## Homo sapiens GPD1L Glycerol-3-phosphate dehydrogenase 1-like protein [Q8N335] (entries 1 to 240 of 722)

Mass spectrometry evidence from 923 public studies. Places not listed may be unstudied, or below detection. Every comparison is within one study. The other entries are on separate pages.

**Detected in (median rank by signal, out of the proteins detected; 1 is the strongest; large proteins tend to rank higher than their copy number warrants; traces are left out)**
- oral squamous cell carcinoma | no. 59 of 4600 (1 study)
- left atrium | no. 260 of 5300 (1 study)
- right atrium | no. 270 of 5200 (2 studies, 230 to 310)
- semen | no. 170 of 1800 (1 study)
- pancreatic stroma | no. 300 of 5300 (1 study)
- right ventricle myocardium | no. 210 of 2600 (1 study)
- soleus muscle | no. 300 of 4700 (2 studies, 220 to 390)
- left ventricle myocardium | no. 230 of 2700 (3 studies, 180 to 540)
- left ventricle | no. 330 of 5000 (5 studies, 180 to 760)
- heart left ventricle | no. 290 of 3100 (5 studies, 220 to 690)
- colon goblet cells | no. 470 of 6800 (1 study)
- interventricular septum | no. 430 of 5400 (1 study)
- sperm | no. 340 of 3300 (8 studies, middle half 280 to 450)
- heart | no. 310 of 2800 (5 studies, 230 to 470)
- skin-derived mast cells | no. 380 of 4100 (1 study)
- adrenal gland | no. 480 of 6300 (3 studies, 460 to 870)
- BT-474 cells | no. 480 of 5800 (4 studies, 120 to 2000)
- skeletal muscle | no. 290 of 2100 (17 studies, middle half 240 to 340)
- seminal plasma | no. 180 of 780 (1 study)
- occipital artery | no. 450 of 4200 (1 study)
- right atrial appendage | no. 480 of 3900 (1 study)
- myocardium | no. 400 of 2800 (1 study)
- tear fluid | no. 410 of 2700 (6 studies, 270 to 850)
- prostate | no. 410 of 2500 (4 studies, 130 to 810)
- left atrial appendage | no. 380 of 2200 (1 study)
- temporal artery | no. 540 of 4200 (1 study)
- temporal cortex | no. 570 of 4800 (2 studies, 520 to 620)
- skeletal muscle fibers | no. 440 of 2300 (6 studies, 260 to 1100)
- nasal epithelium ALI culture | no. 610 of 4300 (1 study)
- cerebral cortex | no. 700 of 5500 (5 studies, 440 to 1100)
- MCF7 and T47D cells | no. 880 of 7400 (1 study)
- nasal epithelium ALI culture (Homo sapiens with Severe acute respiratory syndrome coronavirus 2) | no. 670 of 4300 (1 study)
- Merkel cell carcinoma xenograft tumor (Homo sapiens with Mus musculus) | no. 1100 of 11000 (1 study)
- honeycomb cyst airway | no. 620 of 3500 (1 study)
- CD3+ T cells | no. 580 of 3100 (1 study)
- type 1 skeletal muscle fibers | no. 460 of 1900 (1 study)
- muscle-tendon tissue | no. 580 of 3000 (1 study)
- appendix | no. 480 of 2000 (1 study)
- UM-UC-3 cells | no. 780 of 5200 (1 study)
- dorsolateral prefrontal cortex | no. 580 of 2800 (1 study)
- differentiated neural progenitor cells | no. 860 of 5900 (1 study)
- substantia nigra | no. 790 of 4800 (3 studies, 770 to 1000)
- middle temporal gyrus | no. 660 of 3200 (1 study)
- brainstem | no. 740 of 4000 (1 study)
- stem cell-derived cardiomyocyte aggregates | no. 740 of 4000 (1 study)
- infrarenal aorta | no. 570 of 2300 (1 study)
- adipocytes | no. 720 of 3700 (2 studies, 520 to 920)
- sensorimotor cortex | no. 680 of 3200 (1 study)
- Purkinje cells | no. 700 of 3400 (1 study)
- MFM223 and MDA-MB-231 cells | no. 1000 of 6900 (1 study)
- cortical plate | no. 610 of 2600 (1 study)
- frontal cortex | no. 720 of 3500 (6 studies, 460 to 1000)
- ileum | no. 720 of 3500 (1 study)
- exocrine pancreas | no. 930 of 5800 (2 studies, 870 to 990)
- lens | no. 360 of 880 (2 studies, 330 to 400)
- kidney tubulointerstitium | no. 1000 of 6800 (1 study)
- jejunal enterocytes | no. 990 of 6200 (1 study)
- ocular surface | no. 510 of 1600 (1 study)
- sweat | no. 390 of 920 (2 studies, 370 to 410)
- glomeruli | no. 810 of 4000 (2 studies, 710 to 920)
- ME-1 cells | no. 980 of 5800 (1 study)
- MDA-MB-468 cells | no. 1200 of 8200 (2 studies, 880 to 1500)
- lung adenocarcinoma cells | no. 1100 of 7100 (2 studies, 700 to 1600)
- medulla oblongata | no. 720 of 2900 (1 study)
- tear fluid and conjunctival cells | no. 440 of 1100 (1 study)
- colon mucosa | no. 830 of 3700 (4 studies, 660 to 1200)
- MUTZ-3 cells | no. 880 of 4200 (1 study)
- brown adipocytes | no. 750 of 3100 (1 study)
- melanoma | no. 1200 of 7300 (3 studies, 550 to 1500)
- exocrine pancreas parenchyma | no. 680 of 2500 (1 study)
- premotor cortex | no. 860 of 3700 (1 study)
- NALM-6 cells | no. 1300 of 8100 (1 study)
- amygdala | no. 600 of 1700 (1 study)
- metastatic tumor | no. 670 of 2100 (1 study)
- occipital cortex | no. 910 of 3800 (1 study)
- colon submucosa/wall | no. 810 of 3000 (1 study)
- small airway | no. 760 of 2600 (1 study)
- kidney cortex | no. 1000 of 4600 (2 studies, 840 to 1200)
- breast | no. 1200 of 5900 (3 studies, 1100 to 1400)
- LS180 cells | no. 1600 of 11000 (1 study)
- pelvis bone marrow | no. 1100 of 5500 (1 study)
- skin mast cells | no. 830 of 2900 (1 study)
- brain | no. 1000 of 4500 (4 studies, 880 to 1300)
- thoracic aorta | no. 1300 of 6800 (1 study)
- MCF7 cells | no. 1000 of 4600 (33 studies, middle half 800 to 1300)
- hippocampus | no. 1000 of 4100 (4 studies, 640 to 1200)
- KCNR cells | no. 1400 of 8700 (1 study)
- imBMEP-A cells | no. 920 of 3500 (1 study)
- vertebra | no. 1200 of 5700 (1 study)
- transplanted colon organoids | no. 1100 of 4700 (1 study)
- type 2 skeletal muscle fibers | no. 690 of 1900 (1 study)
- SW1463 cells | no. 1500 of 8600 (1 study)
- thyroid | no. 700 of 1900 (3 studies, 460 to 990)
- prefrontal cortex | no. 650 of 1600 (3 studies, 460 to 1100)
- KM12C cells | no. 1300 of 6800 (1 study)
- jejunal mucosa | no. 1300 of 6400 (1 study)
- femoral artery | no. 970 of 3600 (1 study)
- brain organoids (Homo sapiens with Oropouche virus) | no. 1200 of 5200 (1 study)
- thyroid gland | no. 1000 of 4000 (3 studies, 960 to 1100)
- urinary bladder | no. 890 of 3100 (2 studies, 620 to 1200)
- pelvis | no. 1200 of 5400 (1 study)
- Burkitt lymphoma tumor | no. 1100 of 4900 (1 study)
- visceral adipose tissue | no. 780 of 2300 (3 studies, 660 to 1300)
- lung | no. 960 of 3400 (9 studies, middle half 810 to 1200)
- bronchoalveolar lavage fluid | no. 1100 of 4600 (1 study)
- GSC456 glioblastoma stem cells | no. 1400 of 7000 (1 study)
- dentate gyrus | no. 1200 of 4900 (1 study)
- parietal cortex | no. 1000 of 3700 (1 study)
- kidney | no. 930 of 3100 (8 studies, middle half 690 to 1300)
- PSN1 cells | no. 1600 of 8900 (1 study)
- seminal vesicle | no. 730 of 1800 (1 study)
- regulatory T cells | no. 960 of 3100 (1 study)
- patient-derived tumoroids | no. 1400 of 6600 (1 study)
- temporal lobe | no. 1100 of 3800 (1 study)
- nasal mucosa | no. 1100 of 4000 (1 study)
- mature monocyte-derived dendritic cells | no. 1100 of 3800 (1 study)
- colon | no. 1100 of 4300 (8 studies, middle half 990 to 1300)
- perirhinal cortex | no. 1200 of 4900 (1 study)
- breast tumor | no. 1100 of 4100 (7 studies, 1100 to 2500)
- pancreatic islets | no. 1200 of 4700 (3 studies, 820 to 1400)
- OVSAHO cells | no. 1200 of 5000 (1 study)
- choroid plexus organoids | no. 1400 of 6300 (1 study)
- Mast97 cells | no. 1700 of 8700 (1 study)
- air-liquid interface bronchial epithelial cultures (Homo sapiens with Rhinovirus C) | no. 780 of 1900 (1 study)
- MDA-MB-231-LM2 cells | no. 1300 of 5600 (1 study)
- entorhinal cortex | no. 1200 of 4800 (1 study)
- skull | no. 1200 of 4200 (2 studies, 890 to 1400)
- pancreas | no. 1200 of 4500 (5 studies, 980 to 1700)
- synovial membrane | no. 1500 of 7000 (1 study)
- colorectal adenoma | no. 1300 of 5200 (2 studies, 980 to 1600)
- VCaP cells | no. 1400 of 6300 (2 studies, 1100 to 1800)
- DAOY cells | no. 1500 of 7000 (1 study)
- esophagus | no. 1200 of 4600 (4 studies, 1200 to 2400)
- MAST109 cells | no. 1700 of 8700 (1 study)
- HCC1937 cells | no. 1200 of 4100 (1 study)
- cerebellum | no. 1100 of 3700 (5 studies, 910 to 1400)
- ovarian clear cell carcinoma cells | no. 1400 of 6100 (1 study)
- adipose tissue mast cells | no. 1000 of 3000 (1 study)
- nasal secretions | no. 690 of 1400 (1 study)
- subcutaneous adipose tissue | no. 1200 of 3900 (3 studies, 850 to 1600)
- vertebra bone marrow | no. 1400 of 5400 (1 study)
- anterior lens capsule | no. 1400 of 5500 (1 study)
- meninges | no. 1000 of 2800 (2 studies, 980 to 1000)
- motor cortex | no. 1100 of 3000 (1 study)
- pancreatic neuroendocrine neoplasm | no. 1600 of 7000 (1 study)
- lymph node | no. 870 of 2000 (1 study)
- skull bone marrow | no. 1300 of 4300 (1 study)
- CA1 region of hippocampus | no. 1400 of 5300 (1 study)
- T47D cells | no. 1300 of 4300 (8 studies, middle half 860 to 2000)
- epidermal keratinocytes | no. 1100 of 3400 (2 studies, 1100 to 1200)
- carotid artery | no. 920 of 2200 (1 study)
- lung tumor | no. 1500 of 5700 (4 studies, 1500 to 2400)
- lung airway cells | no. 770 of 1500 (1 study)
- HL-60 cells | no. 1500 of 5700 (3 studies, 1100 to 3900)
- white matter | no. 1000 of 2600 (5 studies, 490 to 1500)
- U1 cells (Homo sapiens with Human immunodeficiency virus 1) | no. 1600 of 6400 (1 study)
- iPSC-derived midbrain dopaminergic neurons | no. 1700 of 6800 (2 studies, 1300 to 2100)
- KM12SM cells | no. 1700 of 6700 (1 study)
- fibroblastic foci | no. 1100 of 2700 (1 study)
- SaOS-2 cells | no. 1500 of 5400 (2 studies, 1400 to 1600)
- iPSC-derived neurons | no. 1800 of 7500 (2 studies, 1400 to 2200)
- paraganglioma | no. 1200 of 3500 (1 study)
- OCI-Ly1 cells | no. 1900 of 7900 (1 study)
- olfactory bulb | no. 1200 of 3000 (2 studies, 1100 to 1200)
- glomerulus | no. 910 of 1800 (4 studies, 860 to 1000)
- bronchial epithelial cells | no. 1300 of 3700 (1 study)
- retina | no. 1400 of 4100 (2 studies, 1300 to 1500)
- high-grade glioma | no. 1400 of 4600 (1 study)
- placenta | no. 970 of 2100 (2 studies, 750 to 1200)
- ovarian tumor | no. 1800 of 7300 (3 studies, 1800 to 2400)
- A549-hACE2 cells (Homo sapiens with Severe acute respiratory syndrome coronavirus 2) | no. 1800 of 6700 (1 study)
- JJN-3 cells | no. 2000 of 8400 (1 study)
- bone marrow plasma cells | no. 1300 of 3900 (1 study)
- NCI-H660 cells | no. 2100 of 9500 (1 study)
- LS174T cells | no. 1700 of 6000 (1 study)
- iPSC-derived dopaminergic neurons | no. 2000 of 8800 (1 study)
- Kasumi-1 cells | no. 1400 of 4200 (3 studies, 1400 to 1800)
- anus | no. 1100 of 2600 (1 study)
- KG-1 cells | no. 1700 of 6000 (1 study)
- cerebellar cortex | no. 850 of 1500 (1 study)
- CD4+CCR6+ T cells | no. 1600 of 5000 (1 study)
- A549-hACE2 cells | no. 1800 of 6700 (1 study)
- pheochromocytoma cells | no. 1300 of 3600 (1 study)
- SNU-C5 cells (Homo sapiens with Escherichia coli) | no. 2100 of 9100 (1 study)
- H292 cells | no. 910 of 1700 (1 study)
- SUM159PT cells | no. 1700 of 6000 (4 studies, 1200 to 3200)
- MM6 cells | no. 1700 of 5900 (1 study)
- monocyte-derived mature dendritic cells (Homo sapiens with Human alphaherpesvirus 2) | no. 1400 of 3900 (1 study)
- kidney tubules | no. 1600 of 5000 (1 study)
- meningioma | no. 1000 of 2100 (1 study)
- leukemic stem/progenitor cells | no. 2000 of 7800 (1 study)
- neurons | no. 1700 of 5800 (1 study)
- SNU-C5 cells | no. 2000 of 8000 (1 study)
- mitral valve | no. 1200 of 3000 (1 study)
- RC-K8 cells | no. 2000 of 7800 (1 study)
- 3D bone model | no. 1300 of 3300 (1 study)
- cortical organoids | no. 1600 of 4900 (4 studies, 1200 to 3000)
- liver metastasis | no. 1900 of 7000 (1 study)
- rectal cancer | no. 1500 of 4000 (1 study)
- esophageal epithelium | no. 1200 of 2500 (1 study)
- LNCaP AI cells | no. 1900 of 6700 (1 study)
- thrombus | no. 1100 of 2300 (1 study)
- MCF10A cells | no. 1900 of 6300 (7 studies, 820 to 3400)
- iPSC-derived retinal pigment epithelium | no. 2000 of 7600 (1 study)
- GP2d cells | no. 1800 of 6200 (1 study)
- HD-MB03 cells | no. 1500 of 4300 (2 studies, 1100 to 2000)
- monocyte-derived mature dendritic cells | no. 1500 of 3900 (1 study)
- uterine fluid | no. 1200 of 2400 (1 study)
- SW480 cells | no. 2000 of 6900 (7 studies, 1600 to 3100)
- U-87 MG cells | no. 2000 of 7400 (3 studies, 420 to 4300)
- CHME3 cells | no. 1500 of 3800 (1 study)
- K029A cells | no. 2000 of 6600 (1 study)
- MEG-01 cells | no. 2100 of 7300 (2 studies, 1800 to 2300)
- NB4 cells | no. 1900 of 6000 (1 study)
- epidermis | no. 1200 of 2600 (1 study)
- mural thrombus | no. 1000 of 1700 (1 study)
- LGG275 astrocytoma cells | no. 1800 of 5300 (1 study)
- olfactory mucosa | no. 1400 of 3300 (1 study)
- lung alveoli | no. 1000 of 1700 (1 study)
- pancreatic tumor | no. 2200 of 8200 (2 studies, 1900 to 2500)
- cardiac organoids | no. 1800 of 5200 (2 studies, 970 to 2600)
- ML-2 cells | no. 1900 of 5800 (1 study)
- carotid atherosclerotic plaque | no. 1400 of 3000 (2 studies, 1100 to 1600)
- mobilized peripheral blood CD34+ cells | no. 2200 of 8300 (1 study)
- Flp-In 293 cells | no. 2200 of 7700 (1 study)
- KG-1a cells | no. 1900 of 6000 (1 study)
- neuroepithelial stem cells | no. 1400 of 3200 (1 study)
- midbrain organoids | no. 2000 of 6300 (1 study)
- PC-3 cells | no. 2000 of 6400 (9 studies, middle half 1600 to 2300)
- THP-1 macrophages (Homo sapiens with Vaccinia virus) | no. 2100 of 7200 (1 study)
- RKO cells | no. 2100 of 7000 (5 studies, 1900 to 3300)
- NB1 cells | no. 2300 of 8300 (2 studies, 1500 to 3100)
- KM12L4a cells | no. 1900 of 5600 (1 study)
- Ramos cells | no. 1900 of 5500 (4 studies, 1800 to 2100)
- blood platelets | no. 1500 of 3700 (2 studies)
- telencephalic organoids | no. 1900 of 5900 (1 study)
- colorectal cancer organoids | no. 2000 of 6200 (3 studies, 1800 to 2000)
- iPSC-derived microglia | no. 2000 of 6500 (3 studies, 1300 to 2800)
- double-positive cells | no. 1900 of 5800 (1 study)
- ascending colon | no. 1200 of 2300 (1 study)